# At5g01010 Uncharacterized protein At5g01010, Arabidopsis thaliana

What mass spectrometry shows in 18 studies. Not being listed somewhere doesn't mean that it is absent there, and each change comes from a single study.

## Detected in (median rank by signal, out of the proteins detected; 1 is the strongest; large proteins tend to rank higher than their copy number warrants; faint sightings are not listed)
• leaf epidermis (Arabidopsis thaliana with Fusarium graminearum): no. 970 of 3600 (1 study)
• leaf epidermis: no. 1100 of 3700 (1 study)
• root: no. 1900 of 6600 (3 studies, 1200 to 2000)
• seedling: no. 2300 of 4700 (7 studies, 1600 to 3300)
• rosette: no. 1700 of 2500 (1 study)
• leaf: no. 2000 of 3100 (2 studies, 1600 to 2400)
• whole plant: no. 2600 of 4500 (4 studies, 1900 to 3400)

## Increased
• whole seedlings of Arabidopsis thaliana Col-0 grown 3 days in the dark | 72 h white light vs 0 h (etiolated) | 3.6-fold (n=3)
• whole seedlings of Arabidopsis thaliana Col-0 grown 3 days in the dark | 96 h white light vs 0 h (etiolated) | 4-fold (n=3)
• seedlings of Arabidopsis thaliana Col-0 | 150 mM NaCl for 2 days vs untreated, in Col-0 | 2.1-fold (n=3)
• Arabidopsis thaliana Col-0 plants | nitrogen starvation vs control with nitrogen | 2.1-fold (n=4)
• Arabidopsis thaliana plants | nitrogen starvation vs control with nitrogen, in atg5 knockout | 1.6-fold (n=4)
• Arabidopsis thaliana plants | nitrogen starvation vs control with nitrogen, in atg7 knockout | 1.7-fold (n=4)